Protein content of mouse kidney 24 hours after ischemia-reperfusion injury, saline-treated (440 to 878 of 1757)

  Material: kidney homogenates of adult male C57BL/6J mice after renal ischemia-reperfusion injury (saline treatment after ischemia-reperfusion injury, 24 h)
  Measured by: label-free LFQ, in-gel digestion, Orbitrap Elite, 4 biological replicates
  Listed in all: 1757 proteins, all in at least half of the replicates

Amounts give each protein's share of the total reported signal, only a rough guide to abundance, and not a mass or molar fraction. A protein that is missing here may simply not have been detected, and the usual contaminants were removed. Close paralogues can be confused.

Gene name	Protein name	Abundance (%)	Found in
Acy1	Aminoacylase-1	0.028	4/4
Ddx3x/D1Pas1	ATP-dependent RNA helicase DDX3X	0.028	4/4
Glod4	Glyoxalase domain-containing protein 4	0.028	4/4
Rnh1	Ribonuclease inhibitor	0.027	4/4
Napsa	Napsin-A	0.027	4/4
Alad	Delta-aminolevulinic acid dehydratase	0.027	4/4
Hykk	Hydroxylysine kinase	0.027	4/4
Ddt	D-dopachrome decarboxylase	0.027	4/4
Nccrp1	F-box only protein 50	0.027	4/4
Mtarc2	Mitochondrial amidoxime reducing component 2	0.027	4/4
Cct8	T-complex protein 1 subunit theta	0.027	4/4
Gsta4	Glutathione S-transferase A4	0.027	4/4
Vtn	Vitronectin	0.027	4/4
Acad9	Complex I assembly factor ACAD9, mitochondrial	0.026	4/4
Acat2	Acetyl-CoA acetyltransferase, cytosolic	0.026	4/4
Hspa4	Heat shock 70 kDa protein 4	0.026	4/4
Atp6v1e1	V-type proton ATPase subunit E 1	0.026	4/4
Anxa4	Annexin A4	0.026	4/4
Hibch	3-hydroxyisobutyryl-CoA hydrolase, mitochondrial	0.026	4/4
C1qbp	Complement component 1 Q subcomponent-binding protein, mitochondrial	0.026	4/4
Tpmt	Thiopurine S-methyltransferase	0.026	4/4
Sfn	14-3-3 protein sigma	0.026	4/4
Pls3	Plastin-3	0.026	4/4
Susd2	Sushi domain-containing protein 2	0.026	4/4
Auh	Methylglutaconyl-CoA hydratase, mitochondrial	0.026	4/4
Ugdh	UDP-glucose 6-dehydrogenase	0.026	4/4
Acad8	Isobutyryl-CoA dehydrogenase, mitochondrial	0.026	4/4
Ndufb10	NADH dehydrogenase [ubiquinone] 1 beta subcomplex subunit 10	0.025	4/4
Slc25a12	Electrogenic aspartate/glutamate antiporter SLC25A12, mitochondrial	0.025	4/4
Rps18	Small ribosomal subunit protein uS13	0.025	4/4
Cct2	T-complex protein 1 subunit beta	0.025	4/4
Slc4a4	Electrogenic sodium bicarbonate cotransporter 1	0.025	4/4
Smpdl3a	Cyclic GMP-AMP phosphodiesterase SMPDL3A	0.025	4/4
Psmb4	Proteasome subunit beta type-4	0.025	4/4
Thnsl2	Threonine synthase-like 2	0.025	4/4
Hagh	Hydroxyacylglutathione hydrolase, mitochondrial	0.024	4/4
Ndufa8	NADH dehydrogenase [ubiquinone] 1 alpha subcomplex subunit 8	0.024	4/4
Galm	Galactose mutarotase	0.024	4/4
Mpc1	Mitochondrial pyruvate carrier 1	0.024	4/4
Ppp2r1a	Serine/threonine-protein phosphatase 2A 65 kDa regulatory subunit A alpha isoform	0.024	4/4
Naxd	ATP-dependent (S)-NAD(P)H-hydrate dehydratase	0.024	4/4
Uqcr10	Cytochrome b-c1 complex subunit 9	0.024	4/4
Atp2a2	Sarcoplasmic/endoplasmic reticulum calcium ATPase 2	0.024	4/4
Psma5	Proteasome subunit alpha type-5	0.024	4/4
Blvra	Biliverdin reductase A	0.024	4/4
Actr3	Actin-related protein 3	0.024	4/4
Cyb5r3	NADH-cytochrome b5 reductase 3	0.024	4/4
Psma6	Proteasome subunit alpha type-6	0.024	4/4
Capza2	F-actin-capping protein subunit alpha-2	0.023	4/4
Agxt2	Alanine--glyoxylate aminotransferase 2, mitochondrial	0.023	4/4
Ywhaq	14-3-3 protein theta	0.023	4/4
Cox6b1	Cytochrome c oxidase subunit 6B1	0.023	4/4
Abcd3	ATP-binding cassette sub-family D member 3	0.023	4/4
Mif	Macrophage migration inhibitory factor	0.023	4/4
Ctsh	Pro-cathepsin H	0.023	4/4
Canx	Calnexin	0.023	4/4
Uqcrb	Cytochrome b-c1 complex subunit 7	0.023	4/4
Hsd17b11	Estradiol 17-beta-dehydrogenase 11	0.023	4/4
Gstm5	Glutathione S-transferase Mu 5	0.023	4/4
Nqo1	NAD(P)H dehydrogenase [quinone] 1	0.023	4/4
Eci2	Enoyl-CoA delta isomerase 2	0.023	4/4
Mtco2	Cytochrome c oxidase subunit 2	0.023	4/4
Opa1	Dynamin-like GTPase OPA1, mitochondrial	0.022	4/4
Cyb5b	Cytochrome b5 type B	0.022	4/4
Dcxr	L-xylulose reductase	0.022	4/4
Ap2a2	AP-2 complex subunit alpha-2	0.022	4/4
Apeh	Acylamino-acid-releasing enzyme	0.022	4/4
Hyou1	Hypoxia up-regulated protein 1	0.022	4/4
Nit1	Deaminated glutathione amidase	0.022	4/4
Mpp1	55 kDa erythrocyte membrane protein	0.022	4/4
Psmb3	Proteasome subunit beta type-3	0.022	4/4
Acadsb	Short/branched chain specific acyl-CoA dehydrogenase, mitochondrial	0.022	4/4
Pgam2	Phosphoglycerate mutase 2	0.021	4/4
Psmb6	Proteasome subunit beta type-6	0.021	4/4
Cmpk1	UMP-CMP kinase	0.021	4/4
Hnrnpu	Heterogeneous nuclear ribonucleoprotein U	0.021	4/4
Lta4h	Leukotriene A-4 hydrolase	0.021	4/4
Arpc4	Actin-related protein 2/3 complex subunit 4	0.021	4/4
Tubb2a	Tubulin beta-2A chain	0.021	4/4
Rab7a	Ras-related protein Rab-7a	0.021	4/4
Cct4	T-complex protein 1 subunit delta	0.021	4/4
Rpl11	Large ribosomal subunit protein uL5	0.021	4/4
Hspg2	Basement membrane-specific heparan sulfate proteoglycan core protein	0.02	4/4
Iqgap1	Ras GTPase-activating-like protein IQGAP1	0.02	4/4
Bsg	Basigin	0.02	4/4
Nampt	Nicotinamide phosphoribosyltransferase	0.02	4/4
Serpinb1a	Leukocyte elastase inhibitor A	0.02	4/4
Dars1	Aspartate--tRNA ligase, cytoplasmic	0.02	4/4
Hmox1	Heme oxygenase 1	0.02	4/4
Acot9/Acot10	Acyl-coenzyme A thioesterase 9, mitochondrial	0.02	4/4
Ndufa11	NADH dehydrogenase [ubiquinone] 1 alpha subcomplex subunit 11	0.02	4/4
Lcn2	Neutrophil gelatinase-associated lipocalin	0.02	4/4
Bckdha	2-oxoisovalerate dehydrogenase subunit alpha, mitochondrial	0.019	4/4
Tpm3	Tropomyosin alpha-3 chain	0.019	4/4
Akr1c14	3-alpha-hydroxysteroid dehydrogenase type 1	0.019	4/4
Dhfr	Dihydrofolate reductase	0.019	4/4
Acsm5	Acyl-coenzyme A synthetase ACSM5, mitochondrial	0.019	4/4
Pcbp1	Poly(rC)-binding protein 1	0.019	4/4
Tuba1c/Tuba8	Tubulin alpha-1C chain	0.019	4/4
Eppk1	Epiplakin	0.019	4/4
Iah1	Isoamyl acetate-hydrolyzing esterase 1 homolog	0.019	4/4
Gpx4	Phospholipid hydroperoxide glutathione peroxidase GPX4	0.019	4/4
Txnrd2	Thioredoxin reductase 2, mitochondrial	0.019	4/4
Samm50	Sorting and assembly machinery component 50 homolog	0.019	4/4
Sars1	Serine--tRNA ligase, cytoplasmic	0.018	4/4
Atp6v1h	V-type proton ATPase subunit H	0.018	4/4
Rab2a/Rab2b	Ras-related protein Rab-2A	0.018	4/4
Pura	Transcriptional activator protein Pur-alpha	0.018	4/4
Aldh3a2	Aldehyde dehydrogenase family 3 member A2	0.018	4/4
Arpc2	Actin-related protein 2/3 complex subunit 2	0.018	4/4
Rps4x	Small ribosomal subunit protein eS4	0.018	4/4
Acot12	Acetyl-coenzyme A thioesterase	0.018	4/4
Cct7	T-complex protein 1 subunit eta	0.018	4/4
Rps3a	Small ribosomal subunit protein eS1	0.018	4/4
Tagln2	Transgelin-2	0.018	4/4
Ddost	Dolichyl-diphosphooligosaccharide--protein glycosyltransferase 48 kDa subunit	0.018	4/4
Actn4	Alpha-actinin-4	0.018	4/4
Tpt1	Translationally-controlled tumor protein	0.018	4/4
Scrn2	Secernin-2	0.018	4/4
Cmbl	Carboxymethylenebutenolidase homolog	0.018	4/4
Tf	Serotransferrin	0.018	4/4
Slc12a1	Solute carrier family 12 member 1	0.018	4/4
Sqor	Sulfide:quinone oxidoreductase, mitochondrial	0.018	4/4
Fkbp4	Peptidyl-prolyl cis-trans isomerase FKBP4	0.017	4/4
Plpbp	Pyridoxal phosphate homeostasis protein	0.017	4/4
H6pd	GDH/6PGL endoplasmic bifunctional protein	0.017	4/4
Cisd1	CDGSH iron-sulfur domain-containing protein 1	0.017	4/4
Rpl5	Large ribosomal subunit protein uL18	0.017	4/4
Uap1l1	UDP-N-acetylhexosamine pyrophosphorylase-like protein 1	0.017	4/4
Hp	Haptoglobin	0.017	4/4
Psmd11	26S proteasome non-ATPase regulatory subunit 11	0.017	4/4
Crat	Carnitine O-acetyltransferase	0.017	4/4
Kyat3	Kynurenine--oxoglutarate transaminase 3	0.017	4/4
Papss2	Bifunctional 3'-phosphoadenosine 5'-phosphosulfate synthase 2	0.017	4/4
Hnrnph2	Heterogeneous nuclear ribonucleoprotein H2	0.017	4/4
Pdk4	[Pyruvate dehydrogenase (acetyl-transferring)] kinase isozyme 4, mitochondrial	0.017	4/4
Ywhah	14-3-3 protein eta	0.017	4/4
Klk1	Kallikrein-1	0.017	4/4
Ddx39b/Ddx39a	Spliceosome RNA helicase Ddx39b	0.017	4/4
Cct6a	T-complex protein 1 subunit zeta	0.017	4/4
Ctnna1	Catenin alpha-1	0.017	4/4
Gnb2	Guanine nucleotide-binding protein G(I)/G(S)/G(T) subunit beta-2	0.017	4/4
Acp6	Lysophosphatidic acid phosphatase type 6	0.017	4/4
Arcn1	Coatomer subunit delta	0.017	4/4
Gnai2	Guanine nucleotide-binding protein G(i) subunit alpha-2	0.017	4/4
Rpl6	Large ribosomal subunit protein eL6	0.017	4/4
Psmc5	26S proteasome regulatory subunit 8	0.017	4/4
Cpox	Oxygen-dependent coproporphyrinogen-III oxidase, mitochondrial	0.017	4/4
Lamp2	Lysosome-associated membrane glycoprotein 2	0.017	4/4
Akr1b10	aldose reductase	0.017	4/4
Krt18	Keratin, type I cytoskeletal 18	0.017	4/4
Adk	Adenosine kinase	0.017	4/4
Cox5a	Cytochrome c oxidase subunit 5A, mitochondrial	0.017	4/4
Sdhc	Succinate dehydrogenase cytochrome b560 subunit, mitochondrial	0.017	4/4
Gc	Vitamin D-binding protein	0.016	4/4
Psma1	Proteasome subunit alpha type-1	0.016	4/4
Twf1	Twinfilin-1	0.016	4/4
Cbr1	Carbonyl reductase [NADPH] 1	0.016	4/4
Cct5	T-complex protein 1 subunit epsilon	0.016	4/4
Nnt	NAD(P) transhydrogenase, mitochondrial	0.016	3/4
Psmb5	Proteasome subunit beta type-5	0.016	4/4
Vps35	Vacuolar protein sorting-associated protein 35	0.016	4/4
Impa1	Inositol monophosphatase 1	0.016	4/4
Tagln	Transgelin	0.016	4/4
Snd1	Staphylococcal nuclease domain-containing protein 1	0.016	4/4
Itgb1	Integrin beta-1	0.016	4/4
Ndufa13	NADH dehydrogenase [ubiquinone] 1 alpha subcomplex subunit 13	0.016	4/4
Anxa11	Annexin A11	0.016	4/4
Atad3a	ATPase family AAA domain-containing protein 3A	0.016	4/4
Rac1/Rac3	Ras-related C3 botulinum toxin substrate 1	0.016	4/4
Rhoa	Transforming protein RhoA	0.016	4/4
Cand1	Cullin-associated NEDD8-dissociated protein 1	0.016	4/4
Rps16	Small ribosomal subunit protein uS9	0.016	4/4
Hsd11b1	11-beta-hydroxysteroid dehydrogenase 1	0.015	4/4
Psap	Prosaposin	0.015	4/4
Npl	N-acetylneuraminate lyase	0.015	4/4
Prxl2a	Peroxiredoxin-like 2A	0.015	4/4
Apoo	MICOS complex subunit Mic26	0.015	4/4
Lmna	Prelamin-A/C	0.015	4/4
Lrpap1	Alpha-2-macroglobulin receptor-associated protein	0.015	4/4
Cpq	Carboxypeptidase Q	0.015	4/4
Fetub	Fetuin-B	0.015	4/4
Pdxk	Pyridoxal kinase	0.015	4/4
Hint2	Adenosine 5'-monophosphoramidase HINT2	0.015	4/4
Fermt2	Fermitin family homolog 2	0.015	4/4
Iars2	Isoleucine--tRNA ligase, mitochondrial	0.015	4/4
Nadk2	NAD kinase 2, mitochondrial	0.015	4/4
Xpnpep1	Xaa-Pro aminopeptidase 1	0.015	4/4
Slc22a2	Solute carrier family 22 member 2	0.015	4/4
Hint1	Adenosine 5'-monophosphoramidase HINT1	0.015	4/4
Paics	Bifunctional phosphoribosylaminoimidazole carboxylase/phosphoribosylaminoimidazole succinocarboxamide synthetase	0.015	4/4
Erp44	Endoplasmic reticulum resident protein 44	0.015	4/4
Pm20d1	N-fatty-acyl-amino acid synthase/hydrolase PM20D1	0.015	4/4
Scin	Scinderin	0.015	4/4
Septin2	Septin-2	0.015	4/4
Ndufs7	NADH dehydrogenase [ubiquinone] iron-sulfur protein 7, mitochondrial	0.015	4/4
Clu	Clusterin	0.015	4/4
Gsta3	Glutathione S-transferase A3	0.015	4/4
Blvrb	Flavin reductase (NADPH)	0.015	4/4
Otub1	Ubiquitin thioesterase OTUB1	0.015	4/4
Picalm	Phosphatidylinositol-binding clathrin assembly protein	0.015	4/4
Atp6v1b1	V-type proton ATPase subunit B, kidney isoform	0.014	4/4
Acly	ATP-citrate synthase	0.014	4/4
Ptbp1	Polypyrimidine tract-binding protein 1	0.014	4/4
Arf1/Arf3/Arf2	ADP-ribosylation factor 1	0.014	4/4
Rpl12	Large ribosomal subunit protein uL11	0.014	4/4
Rpl9	Large ribosomal subunit protein uL6	0.014	4/4
Gnpda1	Glucosamine-6-phosphate deaminase 1	0.014	4/4
Hnrnpf	Heterogeneous nuclear ribonucleoprotein F	0.014	4/4
Gdi1	Rab GDP dissociation inhibitor alpha	0.014	4/4
Actr2	Actin-related protein 2	0.014	4/4
Psmb1	Proteasome subunit beta type-1	0.014	4/4
Hnrnpl	Heterogeneous nuclear ribonucleoprotein L	0.014	4/4
Rps2	Small ribosomal subunit protein uS5	0.014	4/4
Arf5	ADP-ribosylation factor 5	0.014	4/4
Abcg2	Broad substrate specificity ATP-binding cassette transporter ABCG2	0.014	4/4
Gclc	Glutamate--cysteine ligase catalytic subunit	0.014	4/4
Ppp1ca	Serine/threonine-protein phosphatase PP1-alpha catalytic subunit	0.013	4/4
Oplah	5-oxoprolinase	0.013	4/4
Dhrs1	Dehydrogenase/reductase SDR family member 1	0.013	4/4
Eif2s1	Eukaryotic translation initiation factor 2 subunit 1	0.013	4/4
Sec31a	Protein transport protein Sec31A	0.013	4/4
Atp5mk	ATP synthase F(0) complex subunit k, mitochondrial	0.013	4/4
Slc25a15	Mitochondrial ornithine transporter 1	0.013	4/4
Ndufs4	NADH dehydrogenase [ubiquinone] iron-sulfur protein 4, mitochondrial	0.013	4/4
Plin2	Perilipin-2	0.013	4/4
Atp6v1d	V-type proton ATPase subunit D	0.013	4/4
Ndufb4	NADH dehydrogenase [ubiquinone] 1 beta subcomplex subunit 4	0.013	4/4
Mpst	3-mercaptopyruvate sulfurtransferase	0.013	4/4
Actr1b	Beta-centractin	0.013	4/4
Fxyd2	Sodium/potassium-transporting ATPase subunit gamma	0.013	4/4
L2hgdh	L-2-hydroxyglutarate dehydrogenase, mitochondrial	0.013	4/4
Rsu1	Ras suppressor protein 1	0.013	4/4
Sdr39u1	Epimerase family protein SDR39U1	0.013	4/4
Ptgr2	Prostaglandin reductase 2	0.013	4/4
Glo1	Lactoylglutathione lyase	0.013	4/4
Hnrnpd	Heterogeneous nuclear ribonucleoprotein D0	0.013	4/4
Slc22a12	Solute carrier family 22 member 12	0.013	4/4
Mettl26	Methyltransferase-like 26	0.013	4/4
Idi1	Isopentenyl-diphosphate Delta-isomerase 1	0.013	4/4
Rps8	Small ribosomal subunit protein eS8	0.013	4/4
Psmc2	26S proteasome regulatory subunit 7	0.013	4/4
S100a9	Protein S100-A9	0.013	4/4
Ugt3a1	UDP-glucuronosyltransferase 3A1	0.013	4/4
Eif3a	Eukaryotic translation initiation factor 3 subunit A	0.013	4/4
Ube2n	Ubiquitin-conjugating enzyme E2 N	0.012	4/4
Qprt	Nicotinate-nucleotide pyrophosphorylase [carboxylating]	0.012	4/4
Ndufa5	NADH dehydrogenase [ubiquinone] 1 alpha subcomplex subunit 5	0.012	4/4
Abhd11	sn-1-specific diacylglycerol lipase ABHD11	0.012	4/4
Acot4	Peroxisomal succinyl-coenzyme A thioesterase	0.012	4/4
Kng1	Kininogen-1	0.012	4/4
Psma3	Proteasome subunit alpha type-3	0.012	4/4
Serpinf2	Alpha-2-antiplasmin	0.012	4/4
Sdhd	Succinate dehydrogenase [ubiquinone] cytochrome b small subunit, mitochondrial	0.012	4/4
Psma2	Proteasome subunit alpha type-2	0.012	4/4
Hebp1	Heme-binding protein 1	0.012	4/4
Ren1/Ren2	Renin-1	0.012	4/4
Sugct	Succinyl-CoA:glutarate CoA-transferase	0.012	4/4
Anxa1	Annexin A1	0.012	4/4
Aspa	Aspartoacylase	0.012	4/4
Eif4a2	Eukaryotic initiation factor 4A-II	0.011	4/4
Pdcd6ip	Programmed cell death 6-interacting protein	0.011	4/4
Comt	Catechol O-methyltransferase	0.011	4/4
Copb2	Coatomer subunit beta'	0.011	4/4
Nomo1	BOS complex subunit NOMO1	0.011	4/4
Dpp4	Dipeptidyl peptidase 4	0.011	4/4
Nid1	Nidogen-1	0.011	4/4
Crk	Adapter molecule crk	0.011	4/4
Fis1	Mitochondrial fission 1 protein	0.011	4/4
Eif3f	Eukaryotic translation initiation factor 3 subunit F	0.011	4/4
Letm1	Mitochondrial proton/calcium exchanger protein	0.011	4/4
Stip1	Stress-induced-phosphoprotein 1	0.011	4/4
Hdlbp	Vigilin	0.011	4/4
Nono	Non-POU domain-containing octamer-binding protein	0.011	4/4
Hnrnpc	Heterogeneous nuclear ribonucleoproteins C1/C2	0.011	4/4
Lamp1	Lysosome-associated membrane glycoprotein 1	0.011	4/4
Acsf3	Malonate--CoA ligase ACSF3, mitochondrial	0.011	4/4
Gusb	Beta-glucuronidase	0.011	4/4
Txndc17	Thioredoxin domain-containing protein 17	0.011	4/4
Copb1	Coatomer subunit beta	0.011	4/4
Aadac	Arylacetamide deacetylase	0.011	4/4
Itih2	Inter-alpha-trypsin inhibitor heavy chain H2	0.011	4/4
Psmb2	Proteasome subunit beta type-2	0.011	4/4
Gclm	Glutamate--cysteine ligase regulatory subunit	0.011	4/4
Slc22a6	Solute carrier family 22 member 6	0.011	4/4
Pa2g4	Proliferation-associated protein 2G4	0.011	4/4
Rap1b	Ras-related protein Rap-1b	0.011	4/4
Rps15a	Small ribosomal subunit protein uS8	0.011	4/4
Vdac3	Non-selective voltage-gated ion channel VDAC3	0.011	4/4
Usp5	Ubiquitin carboxyl-terminal hydrolase 5	0.011	4/4
Septin7	Septin-7	0.011	4/4
Gstt1	Glutathione S-transferase theta-1	0.011	4/4
Thbs1	Thrombospondin-1	0.01	4/4
Txnl1	Thioredoxin-like protein 1	0.01	4/4
Nat8	N-acetyltransferase 8	0.01	4/4
H4c1	Histone H4	0.01	4/4
Naxe	NAD(P)H-hydrate epimerase	0.01	4/4
Fmo2	Dimethylaniline monooxygenase [N-oxide-forming] 2	0.01	4/4
Mecr	Enoyl-[acyl-carrier-protein] reductase, mitochondrial	0.01	4/4
Sri	Sorcin	0.01	4/4
Slc67a1	Solute carrier family 22 member 18	0.01	4/4
Gls	Glutaminase kidney isoform, mitochondrial	0.01	4/4
Dpep1	Dipeptidase 1	0.01	4/4
Tpp1	Tripeptidyl-peptidase 1	0.01	4/4
Echdc3	Enoyl-CoA hydratase domain-containing protein 3, mitochondrial	0.01	4/4
Rmdn1	Regulator of microtubule dynamics protein 1	0.01	4/4
Tardbp	TAR DNA-binding protein 43	0.01	4/4
Serpinb6	Serpin B6	0.01	4/4
Hprt1	Hypoxanthine-guanine phosphoribosyltransferase	0.01	4/4
Pls1	Plastin-1	0.01	4/4
Dhtkd1	2-oxoadipate dehydrogenase complex component E1	0.01	4/4
Psma4	Proteasome subunit alpha type-4	0.01	4/4
Hsd3b4	NADPH-dependent 3-keto-steroid reductase Hsd3b4	0.01	4/4
Pygb	Glycogen phosphorylase, brain form	0.01	4/4
Hsd17b8	(3R)-3-hydroxyacyl-CoA dehydrogenase	0.01	4/4
Pmpca	Mitochondrial-processing peptidase subunit alpha	0.01	4/4
Ca1	Carbonic anhydrase 1	0.01	4/4
Psmc3	26S proteasome regulatory subunit 6A	0.0099	4/4
Cyp2j5	Cytochrome P450 2J5	0.0099	4/4
Rpl3	Large ribosomal subunit protein uL3	0.0099	4/4
Pacsin2	Protein kinase C and casein kinase substrate in neurons protein 2	0.0099	4/4
Tra2b	Transformer-2 protein homolog beta	0.0099	4/4
Copa	Coatomer subunit alpha	0.0099	4/4
Eif3i	Eukaryotic translation initiation factor 3 subunit I	0.0099	4/4
Ndufb5	NADH dehydrogenase [ubiquinone] 1 beta subcomplex subunit 5, mitochondrial	0.0098	4/4
Rps13	Small ribosomal subunit protein uS15	0.0098	4/4
Timm50	Mitochondrial import inner membrane translocase subunit TIM50	0.0098	4/4
Sar1b	Small COPII coat GTPase SAR1B	0.0098	4/4
Ank3	Ankyrin-3	0.0098	4/4
Slc25a1	Tricarboxylate transport protein, mitochondrial	0.0098	4/4
Chchd3	MICOS complex subunit Mic19	0.0098	4/4
Slc47a1	Multidrug and toxin extrusion protein 1	0.0097	4/4
Syncrip	Heterogeneous nuclear ribonucleoprotein Q	0.0097	4/4
Npepps	Puromycin-sensitive aminopeptidase	0.0097	4/4
Nfs1	Cysteine desulfurase	0.0097	4/4
Lactb	Serine beta-lactamase-like protein LACTB, mitochondrial	0.0096	4/4
Erp29	Endoplasmic reticulum resident protein 29	0.0096	4/4
Tgm2	Protein-glutamine gamma-glutamyltransferase 2	0.0096	4/4
Capzb	F-actin-capping protein subunit beta	0.0096	4/4
Sult1c2	Sulfotransferase 1C2	0.0095	4/4
Tpk1	Thiamine pyrophosphokinase 1	0.0095	4/4
Kyat1	Kynurenine--oxoglutarate transaminase 1	0.0095	4/4
Kif5b	Kinesin-1 heavy chain	0.0095	4/4
Rpl7a	Large ribosomal subunit protein eL8	0.0095	4/4
Col6a3	Collagen, type VI, alpha 3	0.0094	4/4
Psmd2	26S proteasome non-ATPase regulatory subunit 2	0.0094	4/4
Eif3b	Eukaryotic translation initiation factor 3 subunit B	0.0093	4/4
Septin11	Septin-11	0.0093	4/4
Lrba	Lipopolysaccharide-responsive and beige-like anchor protein	0.0093	4/4
Rpl30	Large ribosomal subunit protein eL30	0.0093	4/4
Tfg	TFG protein	0.0092	4/4
Hnrnpm	Heterogeneous nuclear ribonucleoprotein M	0.0092	4/4
Rpl14	Large ribosomal subunit protein eL14	0.0092	4/4
Uqcrq	Cytochrome b-c1 complex subunit 8	0.0092	4/4
Tns1	Tensin-1	0.0092	4/4
Ctsa	Lysosomal protective protein	0.0091	4/4
Farsb	Phenylalanine--tRNA ligase beta subunit	0.0091	4/4
Ppp1r7	Protein phosphatase 1 regulatory subunit 7	0.0091	4/4
Mlycd	Malonyl-CoA decarboxylase, mitochondrial	0.0091	4/4
Glyctk	Glycerate kinase	0.009	4/4
Mtch2	Mitochondrial carrier homolog 2	0.009	4/4
Ngp	Neutrophilic granule protein	0.009	4/4
Ctsl	Procathepsin L	0.009	4/4
Ube2v1/Ube2v2	Ubiquitin-conjugating enzyme E2 variant 1	0.009	4/4
Hsph1	Heat shock protein 105 kDa	0.0089	4/4
Cfh	Complement factor H	0.0089	4/4
Sypl1	Synaptophysin-like protein 1	0.0089	4/4
Vps29	Vacuolar protein sorting-associated protein 29	0.0089	4/4
Dhx9	ATP-dependent RNA helicase A	0.0089	4/4
St13	Hsc70-interacting protein	0.0089	4/4
Rpl8	Large ribosomal subunit protein uL2	0.0089	4/4
Pdhx	Pyruvate dehydrogenase protein X component, mitochondrial	0.0089	4/4
Etf1	Eukaryotic peptide chain release factor subunit 1	0.0089	4/4
Eef1d	Elongation factor 1-delta	0.0089	4/4
Ahcyl2	Putative adenosylhomocysteinase 3	0.0088	4/4
Mrps22	Small ribosomal subunit protein mS22	0.0088	4/4
Arhgap1	Rho GTPase-activating protein 1	0.0088	4/4
Cox6c	Cytochrome c oxidase subunit 6C	0.0087	4/4
Uroc1	Urocanate hydratase	0.0087	4/4
Ptges2	Prostaglandin E synthase 2	0.0086	4/4
Apool	MICOS complex subunit Mic27	0.0086	4/4
Lgals1	Galectin-1	0.0086	4/4
Naca	Nascent polypeptide-associated complex subunit alpha	0.0086	4/4
Itga6	Integrin alpha-6	0.0086	4/4
Tubb5	Tubulin beta-5 chain	0.0086	4/4
Ctsz	Cathepsin Z	0.0085	4/4
Mylk	Myosin light chain kinase, smooth muscle	0.0085	4/4
Clpp	ATP-dependent Clp protease proteolytic subunit, mitochondrial	0.0085	4/4
Nceh1	Neutral cholesterol ester hydrolase 1	0.0085	4/4
Rplp1	Large ribosomal subunit protein P1	0.0085	2/4
Eif5a/Eif5a2	Eukaryotic translation initiation factor 5A-1	0.0085	4/4
Gna11	Guanine nucleotide-binding protein subunit alpha-11	0.0084	4/4
Prkcsh	Glucosidase 2 subunit beta	0.0083	4/4
Rnpep	Aminopeptidase B	0.0083	4/4
Ppcs	Phosphopantothenate--cysteine ligase	0.0083	4/4
Dnaja3	DnaJ homolog subfamily A member 3, mitochondrial	0.0083	4/4
Ddb1	DNA damage-binding protein 1	0.0083	4/4
Nars1	Asparagine--tRNA ligase, cytoplasmic	0.0082	4/4
Capn1	Calpain-1 catalytic subunit	0.0081	3/4
Pafah1b1	Platelet-activating factor acetylhydrolase IB subunit beta	0.0081	4/4
Psmd7	26S proteasome non-ATPase regulatory subunit 7	0.0081	4/4
Ca3	Carbonic anhydrase 3	0.0081	4/4
Pcbp2	Poly(rC)-binding protein 2	0.0079	4/4
Eif2s2	Eukaryotic translation initiation factor 2 subunit 2	0.0079	4/4
Dnm2	Dynamin-2	0.0079	4/4
Ppa1	Inorganic pyrophosphatase	0.0079	4/4
Bpgm	Bisphosphoglycerate mutase	0.0079	4/4
Rbbp4	Histone-binding protein RBBP4	0.0079	4/4
Lrg1	Leucine-rich HEV glycoprotein	0.0078	4/4
Calm3/Calm2/Calm1	Calmodulin-3	0.0078	4/4
Vps26a	Vacuolar protein sorting-associated protein 26A	0.0078	4/4
Prpf19	Pre-mRNA-processing factor 19	0.0078	4/4
Mydgf	Myeloid-derived growth factor	0.0078	4/4
Rps7	Small ribosomal subunit protein eS7	0.0078	4/4
Capn2	Calpain-2 catalytic subunit	0.0077	4/4
Hsd11b2	11-beta-hydroxysteroid dehydrogenase type 2	0.0077	4/4
Rps9	Small ribosomal subunit protein uS4	0.0076	4/4
Hsdl2	Hydroxysteroid dehydrogenase-like protein 2	0.0076	4/4
Hnrnpa1	Heterogeneous nuclear ribonucleoprotein A1	0.0076	4/4
Psmd3	26S proteasome non-ATPase regulatory subunit 3	0.0076	4/4
Tmem14c	Transmembrane protein 14C	0.0076	4/4
Ptgr3	Prostaglandin reductase-3	0.0076	4/4
Cbr4	3-oxoacyl-[acyl-carrier-protein] reductase	0.0076	4/4
Rps19	Small ribosomal subunit protein eS19	0.0076	4/4
Vat1	Synaptic vesicle membrane protein VAT-1 homolog	0.0076	4/4
Dad1	Dolichyl-diphosphooligosaccharide--protein glycosyltransferase subunit DAD1	0.0075	4/4
Anxa3	Annexin A3	0.0075	4/4
Serpinb9	Leukocyte elastase inhibitor	0.0075	4/4
Psmd5	26S proteasome non-ATPase regulatory subunit 5	0.0075	4/4
Snx2	Sorting nexin-2	0.0075	4/4
Eif2s3x	Eukaryotic translation initiation factor 2 subunit 3, X-linked	0.0075	4/4
Slc5a8	Sodium-coupled monocarboxylate transporter 1	0.0074	4/4
Nme3	Nucleoside diphosphate kinase 3	0.0074	4/4
Psmd13	26S proteasome non-ATPase regulatory subunit 13	0.0074	4/4
Hnrnpab	Heterogeneous nuclear ribonucleoprotein A/B	0.0074	4/4
Isoc1	Isochorismatase domain-containing protein 1	0.0074	4/4
Slc4a1	Band 3 anion transport protein	0.0074	4/4
Set	Protein SET	0.0074	4/4
Ndufb9	NADH dehydrogenase [ubiquinone] 1 beta subcomplex subunit 9	0.0073	4/4